Rabeprazole probe targets in intact human HEK293 MSR cells at 1 µM

Proton pump inhibitors such as rabeprazole are prodrugs that need activation, classically by acid, before they react covalently with cysteine thiols. The results here indicate that zinc sites in cells can activate the drug without low pH. Living human HEK293 MSR cells were treated for 90 minutes with 1 µM of Rabazi, a rabeprazole analogue carrying an azide for click chemistry, and the proteins it had labelled were pulled down. The comparison is with cells given 1 µM of plain rabeprazole, so proteins that bind the beads nonspecifically appear in both.

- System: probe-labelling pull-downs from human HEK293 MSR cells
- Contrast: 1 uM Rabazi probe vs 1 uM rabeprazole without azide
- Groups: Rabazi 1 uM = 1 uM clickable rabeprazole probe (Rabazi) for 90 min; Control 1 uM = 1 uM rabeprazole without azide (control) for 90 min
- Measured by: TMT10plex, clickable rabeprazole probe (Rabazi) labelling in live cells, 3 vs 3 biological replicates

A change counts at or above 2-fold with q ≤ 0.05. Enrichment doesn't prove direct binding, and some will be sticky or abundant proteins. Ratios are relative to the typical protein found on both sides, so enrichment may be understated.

Of 645 proteins compared, 29 were enriched.

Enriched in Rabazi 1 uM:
IRF2BPL (Probable E3 ubiquitin-protein ligase IRF2BPL): 7.4-fold, 3/3 agree, q=2e-06; IRF2BP2 (Interferon regulatory factor 2-binding protein 2): 6.9-fold, 3/3 agree, q=8e-05; ZYX (Zyxin): 6-fold, 3/3 agree, q=6e-05; MGRN1 (E3 ubiquitin-protein ligase MGRN1): 5.9-fold, 3/3 agree, q=4e-05; IRF2BP1 (Interferon regulatory factor 2-binding protein 1): 5-fold, 3/3 agree, q=8e-06; DENR (Density-regulated protein): 4.9-fold, 3/3 agree, q=8e-05; C16orf87 (UPF0547 protein C16orf87): 4.8-fold, 2/2 agree, q=0.0002; UHRF1 (E3 ubiquitin-protein ligase UHRF1): 4.3-fold, 2/2 agree, q=0.001; MIB1 (E3 ubiquitin-protein ligase MIB1): 4.1-fold, 3/3 agree, q=0.0005; ZHX2 (Zinc fingers and homeoboxes protein 2): 4.1-fold, 3/3 agree, q=0.0006; PDLIM5 (PDZ and LIM domain protein 5): 3.9-fold, 3/3 agree, q=0.001; UBR7 (Putative E3 ubiquitin-protein ligase UBR7): 3.9-fold, 3/3 agree, q=3e-05; FHL1 (Four and a half LIM domains protein 1): 3.7-fold, 2/2 agree, q=0.001; RNF126 (E3 ubiquitin-protein ligase RNF126): 3.1-fold, 3/3 agree, q=0.0005; NDUFV2 (NADH dehydrogenase [ubiquinone] flavoprotein 2, mitochondrial): 2.8-fold, 3/3 agree, q=0.002; PDLIM1 (PDZ and LIM domain protein 1): 2.8-fold, 3/3 agree, q=0.01; PXN (Paxillin): 2.8-fold, 2/2 agree, q=0.006.
ZPR1 (Zinc finger protein ZPR1): 2.8-fold, 3/3 agree, q=9e-05; XIAP (E3 ubiquitin-protein ligase XIAP): 2.6-fold, 2/2 agree, q=0.008; SSSCA1 (Sjoegren syndrome/scleroderma autoantigen 1): 2.5-fold, 3/3 agree, q=0.002; LIMCH1 (LIM and calponin homology domains-containing protein 1): 2.4-fold, 3/3 agree, q=0.02; RNF181 (E3 ubiquitin-protein ligase RNF181): 2.3-fold, 3/3 agree, q=0.0005; CIAPIN1 (Anamorsin): 2.3-fold, 3/3 agree, q=0.003; USP11 (Ubiquitin carboxyl-terminal hydrolase 11): 2.3-fold, 3/3 agree, q=0.001; SCARB1 (SCARB1 protein): 2.2-fold, 3/3 agree, q=0.0005; CHORDC1 (Cysteine and histidine-rich domain-containing protein 1): 2.2-fold, 3/3 agree, q=0.002; LASP1 (LIM and SH3 domain protein 1): 2.2-fold, 3/3 agree, q=0.0007; EIF5 (Eukaryotic translation initiation factor 5): 2.2-fold, 3/3 agree, q=0.03; SLC25A20 (Mitochondrial carnitine/acylcarnitine carrier protein): 2.1-fold, 3/3 agree, q=0.0008.

The captured proteins are dominated by zinc-binding domains. These include the IRF2BP family, LIM-domain proteins (zyxin, paxillin, PDLIM1, PDLIM5, FHL1, LASP1, LIMCH1) and RING-type E3 ubiquitin ligases (MGRN1, MIB1, RNF126, RNF181, XIAP, UHRF1), as well as DENR and ZPR1. This fits activation of the drug by cysteine-coordinated zinc rather than by low pH, and the ratios reflect capture of conjugates rather than cellular abundance.